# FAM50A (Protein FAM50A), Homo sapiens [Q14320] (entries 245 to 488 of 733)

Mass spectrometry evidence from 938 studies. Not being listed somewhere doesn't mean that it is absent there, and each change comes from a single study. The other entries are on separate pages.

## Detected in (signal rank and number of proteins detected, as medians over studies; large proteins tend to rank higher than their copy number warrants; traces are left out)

- endothelial cells [no. 1600 of 4300 (1 study)]
- SK-OV-3 cells [no. 1600 of 4400 (4 studies, 1200 to 2600)]
- WM239A cells [no. 2100 of 7200 (1 study)]
- microglia [no. 2100 of 7200 (1 study)]
- RD cells [no. 2200 of 7700 (2 studies, 1800 to 2600)]
- HPDE cells [no. 1200 of 2500 (1 study)]
- HMy2.C1R cells [no. 2200 of 7700 (1 study)]
- PL45 cells [no. 1200 of 2500 (1 study)]
- SK-N-BE(2) cells [no. 2000 of 6600 (2 studies)]
- astrocytes (Homo sapiens with Human immunodeficiency virus 1 with Severe acute respiratory syndrome coronavirus 2) [no. 1800 of 5600 (1 study)]
- LP-1 cells [no. 2200 of 8100 (1 study)]
- SKOV3-IP1 cells [no. 2000 of 6300 (1 study)]
- QBI-293 cells [no. 2100 of 7000 (1 study)]
- OV231 cells [no. 2100 of 7200 (1 study)]
- 1BR3-hTERT cells [no. 2200 of 7400 (1 study)]
- THP-1 cells [no. 1900 of 5900 (12 studies, middle half 1700 to 2500)]
- lung [no. 2300 of 8800 (3 studies, 1400 to 4000)]
- SUIT-2 cells [no. 1300 of 2500 (1 study)]
- kidney endothelial cells [no. 2300 of 8500 (1 study)]
- iPSC-derived astrocytes (Homo sapiens with JC polyomavirus) [no. 2200 of 7600 (1 study)]
- MM6 cells [no. 1900 of 5900 (1 study)]
- hematopoietic stem cells [no. 1500 of 3500 (1 study)]
- mesangial cells [no. 2100 of 6800 (1 study)]
- urothelial tumor cells [no. 1500 of 3700 (1 study)]
- iPSC-derived midbrain progenitor cells [no. 2100 of 6700 (1 study)]
- fibroblasts (Homo sapiens with Human betaherpesvirus 5) [no. 2100 of 6900 (1 study)]
- A549 cells (Homo sapiens with Influenza B virus) [no. 1900 of 5300 (1 study)]
- A375 cells [no. 2000 of 6000 (13 studies, middle half 1100 to 2200)]
- induced regulatory T cells [no. 1500 of 3500 (1 study)]
- TT cells [no. 2300 of 8100 (1 study)]
- JHOC-5 cells [no. 2100 of 6900 (2 studies, 2100 to 2200)]
- induced pluripotent stem cells [no. 2300 of 7700 (14 studies, middle half 1900 to 2700)]
- KMS-34 cells [no. 1800 of 4700 (1 study)]
- RPE1 cells [no. 1600 of 3800 (4 studies, 1300 to 2500)]
- iPSC-derived dopaminergic neurons [no. 2400 of 8800 (1 study)]
- T-ALL cells [no. 2200 of 7500 (1 study)]
- Mono-Mac-6 cells [no. 2000 of 6000 (1 study)]
- SD-1 cells [no. 2000 of 5700 (1 study)]
- LS174T cells [no. 1800 of 4700 (2 studies)]
- neural stem cells [no. 2400 of 8400 (2 studies, 2200 to 2600)]
- hTERT-BJ-5ta fibroblasts [no. 1300 of 2300 (1 study)]
- cultured adipocytes [no. 2000 of 6000 (1 study)]
- podocytes [no. 1400 of 2700 (2 studies, 1100 to 1600)]
- Hs 578T cells [no. 2000 of 5600 (2 studies, 470 to 3500)]
- pleura [no. 2000 of 5500 (1 study)]
- THP-1 macrophages [no. 1900 of 5200 (8 studies, middle half 1700 to 2300)]
- Capan-2 cells [no. 1600 of 3700 (2 studies, 1300 to 1900)]
- KG-1a cells [no. 2100 of 6000 (1 study)]
- pancreatic neuroendocrine neoplasm [no. 2200 of 7000 (1 study)]
- dermal fibroblasts [no. 2000 of 5700 (8 studies, middle half 1900 to 3300)]
- OCI-AML3 cells [no. 1900 of 5100 (2 studies)]
- H1944 cells [no. 1400 of 2700 (1 study)]
- brain endothelial cells [no. 2500 of 8500 (1 study)]
- telencephalic organoids [no. 2100 of 5900 (1 study)]
- HCT116 cells [no. 2000 of 5700 (28 studies, middle half 1700 to 2400)]
- HD-MB03 cells [no. 1800 of 4300 (2 studies, 1400 to 2100)]
- KBM-7 cells [no. 2400 of 7500 (1 study)]
- MCF10A cells [no. 2300 of 7200 (5 studies, 2000 to 3000)]
- lung adenocarcinoma cells [no. 2300 of 7100 (2 studies, 1200 to 3400)]
- DKFZ-BT66 cells [no. 2100 of 5700 (1 study)]
- LGG275 astrocytoma cells [no. 2000 of 5300 (1 study)]
- trophectoderm-like cells [no. 2500 of 8600 (1 study)]
- SIG-M5 cells [no. 2100 of 5800 (1 study)]
- LN-229 cells [no. 1500 of 2900 (1 study)]
- Huh-7 Lunet cells [no. 1400 of 2700 (1 study)]
- LNCaP cells [no. 2100 of 6000 (7 studies, 1600 to 3700)]
- HLE-B3 cells [no. 1900 of 4600 (1 study)]
- 2102Ep cells [no. 1600 of 3200 (1 study)]
- intermediate monocytes [no. 1800 of 4100 (1 study)]
- cancer cell lines [no. 2300 of 6900 (2 studies, 1900 to 2700)]
- naive pluripotent stem cells [no. 1800 of 4300 (1 study)]
- A549 cells (Homo sapiens with Human adenovirus C serotype 5) [no. 2100 of 5600 (1 study)]
- astrocytes (Homo sapiens with Severe acute respiratory syndrome coronavirus 2) [no. 2100 of 5600 (1 study)]
- dental pulp stem cells [no. 1900 of 4400 (1 study)]
- OCI-AML5 cells [no. 2200 of 5900 (1 study)]
- HFFF-TERT fibroblasts (Homo sapiens with human cytomegalovirus) [no. 2100 of 5800 (1 study)]
- RCC4 cells [no. 2300 of 6300 (1 study)]
- EOL-1 cells [no. 2200 of 5900 (1 study)]
- iPSC-derived cardiac cells [no. 2300 of 6800 (1 study)]
- GP2d cells [no. 2200 of 6200 (1 study)]
- aortic endothelial cells [no. 2200 of 6100 (2 studies, 1800 to 2700)]
- KM12 cells [no. 2100 of 5500 (2 studies, 1800 to 2400)]
- skin fibroblasts [no. 1900 of 4500 (6 studies, 1300 to 2700)]
- lung endothelial cells [no. 2600 of 8500 (1 study)]
- KG-1 cells [no. 2200 of 6000 (1 study)]
- EGI-1 cells [no. 2200 of 5800 (1 study)]
- placental villi [no. 1600 of 3200 (1 study)]
- ventricular zone [no. 1500 of 2600 (1 study)]
- SK-N-BE(2) cells (Homo sapiens with Human alphaherpesvirus 3) [no. 2100 of 5600 (1 study)]
- mesenchymal stem cells [no. 2300 of 6300 (3 studies, 2200 to 2300)]
- RPMI-8226 cells [no. 2300 of 6200 (2 studies, 1800 to 2700)]
- iPSC-derived microglia [no. 2400 of 6700 (2 studies, 2300 to 2400)]
- trophectoderm stem cells [no. 1600 of 3000 (1 study)]
- PEO1 cells [no. 2300 of 6300 (1 study)]
- HaCaT cells [no. 2700 of 8400 (3 studies, 2000 to 3500)]
- NCI-H292 cells [no. 2300 of 6000 (1 study)]
- Hs 766T cells [no. 1500 of 2700 (1 study)]
- WM-266-4 cells [no. 1400 of 2500 (1 study)]
- neural stem cell spheroids [no. 1500 of 2600 (1 study)]
- OE19 cells [no. 1700 of 3200 (1 study)]
- HepG2 cells [no. 2400 of 7000 (16 studies, middle half 1600 to 3000)]
- SW480 and SW620 cells [no. 1800 of 3700 (1 study)]
- 92-1 cells [no. 1600 of 2900 (1 study)]
- iPS cells [no. 2500 of 7100 (2 studies, 2200 to 2800)]
- OCI-AML2 cells [no. 2300 of 6100 (1 study)]
- 143B cells [no. 2000 of 4500 (1 study)]
- IMR-32 cells [no. 1700 of 3200 (1 study)]
- HPAC cells [no. 1900 of 4300 (2 studies, 1200 to 2600)]
- cardiac endothelial cells [no. 2700 of 8400 (1 study)]
- MV4-11 cells [no. 2500 of 6700 (5 studies, 1700 to 2700)]
- SK-MEL-2 cells [no. 2400 of 6600 (1 study)]
- BT40 cells [no. 2000 of 4600 (1 study)]
- dermal lymphatic endothelial cells [no. 2000 of 4600 (1 study)]
- Kasumi-1 cells [no. 1900 of 4200 (3 studies, 1400 to 2400)]
- RS4;11 cells [no. 2300 of 5800 (1 study)]
- CD4+CCR6+ T cells [no. 2100 of 5000 (1 study)]
- cardiac organoids [no. 2400 of 6600 (1 study)]
- THP-1 cells (Homo sapiens with Semliki Forest virus) [no. 2100 of 4900 (1 study)]
- liver endothelial cells [no. 2800 of 8400 (1 study)]
- JSQ-3 cells [no. 1700 of 3300 (1 study)]
- T cells [no. 1900 of 3900 (6 studies, 1300 to 2200)]
- endothelial colony forming cells [no. 2800 of 8300 (1 study)]
- induced hepatocytes [no. 2300 of 5900 (1 study)]
- urothelial cells [no. 2600 of 7500 (1 study)]
- tumor [no. 2400 of 6200 (1 study)]
- pluripotent stem cell-derived neurons [no. 1900 of 4100 (1 study)]
- UMRC-2 cells [no. 1500 of 2400 (1 study)]
- diffuse intrinsic pontine glioma cells [no. 1600 of 2600 (1 study)]
- placenta barrier model [no. 2600 of 7000 (1 study)]
- urothelial cells (Homo sapiens with BK polyomavirus) [no. 2700 of 7500 (1 study)]
- blood outgrowth endothelial cells [no. 2800 of 8300 (1 study)]
- HFFF2 cells (Homo sapiens with Human betaherpesvirus 5) [no. 2600 of 6800 (1 study)]
- myoblasts [no. 1400 of 2000 (1 study)]
- iPSC-derived neurons [no. 2600 of 6800 (6 studies, 1800 to 4300)]
- PLB-985 cells [no. 2400 of 5900 (1 study)]
- Ewing sarcoma xenograft tumors (Homo sapiens with Mus musculus) [no. 2300 of 5600 (1 study)]
- fibroblasts [no. 2600 of 6800 (5 studies, 1200 to 3200)]
- H4 cells [no. 2200 of 5100 (1 study)]
- myotubes [no. 1800 of 3500 (2 studies, 1300 to 2400)]
- Huh7 cells (Homo sapiens with MERS coronavirus) [no. 2600 of 6900 (1 study)]
- pancreatic duct-like organoids [no. 2200 of 5000 (2 studies, 1800 to 2700)]
- NCI-H2030 cells [no. 2400 of 5600 (2 studies, 1800 to 2900)]
- HFF-1 cells [no. 2200 of 4700 (4 studies, 1900 to 2300)]
- THP-1 macrophages (Homo sapiens with Vaccinia virus) [no. 2700 of 7200 (1 study)]
- brain organoids (Homo sapiens with Oropouche virus) [no. 2300 of 5200 (1 study)]
- colon organoids [no. 2700 of 7500 (1 study)]
- colon cancer cells [no. 2500 of 6100 (1 study)]
- H9 embryonic stem cells [no. 2100 of 4600 (1 study)]
- iPSC-derived cardiomyocyte differentiation culture [no. 2100 of 4400 (1 study)]
- JJN-3 cells [no. 2900 of 8400 (1 study)]
- UT-7 cells [no. 2400 of 5900 (1 study)]
- iPSC-derived endothelial cells [no. 2600 of 6700 (1 study)]
- metastatic pancreatic ductal adenocarcinoma tumor [no. 2700 of 7000 (1 study)]
- astrocytes [no. 2200 of 4800 (2 studies, 2200 to 2300)]
- prostate cancer organoids [no. 2700 of 7100 (1 study)]
- MOLM-13 cells [no. 2500 of 5800 (3 studies, 1200 to 2700)]
- midbrain organoids [no. 2600 of 6300 (1 study)]
- NUGC cells [no. 1500 of 2200 (1 study)]
- pluripotent stem cells [no. 2500 of 5600 (1 study)]
- monocytes [no. 1900 of 3400 (2 studies)]
- memory T cells [no. 2400 of 5500 (1 study)]
- mobilized peripheral blood CD34+ cells [no. 3000 of 8300 (1 study)]
- HFF-1 cells (Homo sapiens with Monkeypox virus) [no. 1800 of 3000 (1 study)]
- UPMM3 cells [no. 1900 of 3200 (1 study)]
- HFF-1 cells (Homo sapiens with Human betaherpesvirus 5) [no. 2300 of 5100 (1 study)]
- cerebellum [no. 2000 of 3700 (1 study)]
- A-498 cells [no. 2800 of 7400 (1 study)]
- MKN cells [no. 1600 of 2200 (1 study)]
- DKFZ-BT40 cells [no. 2500 of 5600 (1 study)]
- MEG-01 cells [no. 2800 of 7300 (2 studies, 2700 to 3000)]
- induced neurons [no. 2900 of 7600 (3 studies, 1400 to 3000)]
- keratinocytes [no. 2100 of 4000 (3 studies, 1000 to 2500)]
- melanoma tumor [no. 1700 of 2700 (1 study)]
- HEL92.1.7 cells [no. 2500 of 5800 (1 study)]
- liver sinusoidal endothelial cells [no. 2800 of 6800 (1 study)]
- leukemic stem/progenitor cells [no. 3000 of 7800 (1 study)]
- NCI-H660 cells [no. 3300 of 9500 (1 study)]
- iPSC-derived neural cells [no. 3100 of 8300 (1 study)]
- RMG-1 cells [no. 1700 of 2500 (1 study)]
- SeAx cells [no. 2000 of 3500 (1 study)]
- embryonic stem cells [no. 2900 of 7200 (5 studies, 1900 to 3100)]
- cancer-associated fibroblasts [no. 2800 of 6700 (2 studies, 2500 to 3100)]
- peripheral blood mononuclear cells [no. 2700 of 6300 (3 studies, 1600 to 3300)]
- N/TERT keratinocytes [no. 2300 of 4700 (1 study)]
- A673 cells [no. 2600 of 5900 (2 studies, 2200 to 3100)]
- JeKo-1 cells [no. 2500 of 5500 (1 study)]
- skin [no. 2300 of 4700 (1 study)]
- AsPC-1 cells [no. 2500 of 5300 (2 studies, 2100 to 2900)]
- double-positive cells [no. 2600 of 5800 (1 study)]
- mature monocyte-derived dendritic cells (Homo sapiens with human herpesvirus 2) [no. 2100 of 3800 (1 study)]
- H1792 cells [no. 1900 of 2900 (1 study)]
- CD34+ hematopoietic stem/progenitor cells [no. 2900 of 7000 (1 study)]
- neurons [no. 2600 of 5800 (1 study)]
- bone marrow mesenchymal progenitor cells [no. 2000 of 3500 (1 study)]
- iPSC-derived macrophages [no. 2500 of 5300 (3 studies, 1900 to 4300)]
- cortical plate [no. 1800 of 2600 (1 study)]
- AML blasts [no. 2700 of 5800 (2 studies, 2400 to 2900)]
- SET-2 cells [no. 2700 of 5900 (1 study)]
- NBL-S cells [no. 2200 of 3900 (1 study)]
- iPSC-derived midbrain dopaminergic neurons [no. 2900 of 6800 (2 studies, 2600 to 3200)]
- internal thoracic artery endothelial cells [no. 1900 of 3000 (1 study)]
- cardiac fibroblasts [no. 2200 of 3900 (1 study)]
- KGN cells [no. 2300 of 4100 (3 studies, 1700 to 2300)]
- DU145 cells [no. 2800 of 6200 (2 studies, 2300 to 3200)]
- bone marrow plasma cells [no. 2200 of 3900 (1 study)]
- coronary artery smooth muscle cells [no. 2100 of 3600 (2 studies, 1800 to 2500)]
- transplanted colon organoids [no. 2900 of 6700 (1 study)]
- cerebral organoids [no. 2900 of 6800 (5 studies, 1900 to 3200)]
- tumor pericytes [no. 2700 of 5600 (1 study)]
- NT2-D1 cells [no. 2500 of 5000 (1 study)]
- AML cells [no. 2700 of 5700 (3 studies, 1900 to 3200)]
- ML-2 cells [no. 2700 of 5800 (1 study)]
- 3D bone model [no. 2100 of 3300 (1 study)]
- naive T cells [no. 2600 of 5400 (1 study)]
- brain microvascular endothelial cells [no. 2600 of 5100 (4 studies, 2000 to 3300)]
- HGEK-16 gingival keratinocytes (Homo sapiens with Aggregatibacter actinomycetemcomitans) [no. 2100 of 3300 (1 study)]
- monocyte-derived mature dendritic cells (Homo sapiens with Human alphaherpesvirus 2) [no. 2300 of 3900 (1 study)]
- A2780 cells [no. 3100 of 7300 (3 studies, 2400 to 3200)]
- QH cells [no. 2200 of 3500 (1 study)]
- SW48 cells [no. 2100 of 3400 (1 study)]
- breast tumor [no. 2800 of 5800 (2 studies)]
- iPSC-derived retinal pigment epithelium [no. 3200 of 7600 (1 study)]
- lentoid bodies [no. 3500 of 8700 (1 study)]
- HL-60 cells [no. 2800 of 5500 (4 studies, 2400 to 3900)]
- cortical organoids [no. 2600 of 4900 (3 studies, 2100 to 3000)]
- monocyte-derived macrophages [no. 2800 of 5700 (6 studies, 2200 to 3600)]
- placental villi (Homo sapiens with Zika virus) [no. 2100 of 3200 (1 study)]
- hepatic progenitor cells [no. 2200 of 3400 (1 study)]
- intestinal organoid monolayers (Homo sapiens with microbial community) [no. 3000 of 6300 (1 study)]
- bone marrow stromal stem cells [no. 2300 of 3700 (1 study)]
- hepatocyte-like cells [no. 2200 of 3300 (1 study)]
- IGROV1 cells [no. 2700 of 5200 (1 study)]
- ES-2 cells [no. 2600 of 4800 (1 study)]
- adipose-derived stem cells [no. 2100 of 3100 (1 study)]
- head and neck squamous cell carcinoma tumor [no. 3700 of 9200 (1 study)]
- medulloblastoma tumor [no. 3500 of 8300 (1 study)]
- gingival fibroblasts (Homo sapiens with Human alphaherpesvirus 1) [no. 2800 of 5200 (1 study)]
- HGEK-16 gingival keratinocytes (Homo sapiens with Aggregatibacter aphrophilus with Aggregatibacter actinomycetemcomitans) [no. 2300 of 3300 (1 study)]
- synovial fibroblasts [no. 2500 of 4100 (2 studies, 1300 to 3700)]
- colon goblet cells [no. 3200 of 6800 (1 study)]
- colorectal tumor [no. 3100 of 6100 (3 studies, 2500 to 4000)]
- OVSAHO cells [no. 2800 of 5000 (1 study)]
- pancreas [no. 3100 of 6200 (1 study)]
- jejunal enteroids [no. 3200 of 6700 (1 study)]